# CHLRE_07g321400v5 (Uncharacterized protein) in Chlamydomonas reinhardtii

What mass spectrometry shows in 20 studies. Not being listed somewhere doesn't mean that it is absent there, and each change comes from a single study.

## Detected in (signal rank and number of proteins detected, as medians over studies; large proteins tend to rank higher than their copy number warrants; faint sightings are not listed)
- cultured cells	no. 570 of 2400 (14 studies, middle half 350 to 900)

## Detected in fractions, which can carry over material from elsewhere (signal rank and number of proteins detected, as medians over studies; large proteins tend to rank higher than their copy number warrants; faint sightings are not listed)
- cultured cells, extracellular vesicles	no. 5 of 1400 (1 study)
- culture medium	no. 20 of 450 (1 study)
- cultured cells, thylakoid membranes	no. 150 of 1300 (1 study)
- cultured cells, thylakoids	no. 240 of 2200 (1 study)
- cultured cells, cilia	no. 150 of 820 (1 study)
- cultured cells, mitochondria	no. 140 of 600 (1 study)
- cultured cells, membranes	no. 520 of 1800 (1 study)

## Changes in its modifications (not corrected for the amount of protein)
- S1893 phosphorylation (CHLRE_07g321400v5): Chlamydomonas reinhardtii cells | PetD ΔN vs wild type | 2.2-fold higher (n=4)